DnaJ protein, putative (PF3D7_0806500), Plasmodium falciparum

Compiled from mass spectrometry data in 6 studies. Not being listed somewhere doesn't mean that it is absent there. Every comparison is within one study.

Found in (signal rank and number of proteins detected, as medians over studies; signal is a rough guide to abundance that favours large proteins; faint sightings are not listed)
  asexual blood stage (Plasmodium falciparum with Homo sapiens) | rank 1300 of 5900 (1 study)
  stage V gametocytes | rank 1000 of 2300 (1 study)
  cultured cells (Plasmodium falciparum with Homo sapiens) | rank 1100 of 2500 (1 study)
  cultured cells | rank 1600 of 3800 (2 studies, 1400 to 1900)
  gametocytes | rank 2600 of 4300 (1 study)

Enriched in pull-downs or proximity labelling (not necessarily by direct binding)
  streptavidin pull-downs from Plasmodium falciparum PfPhIL1-BirA-GFP blood-stage parasites vs streptavidin pull-downs from Plasmodium falciparum 3D7 blood-stage parasites; PhIL1-BirA-GFP with biotin vs wild-type 3D7 with biotin: 2.3× (n=2)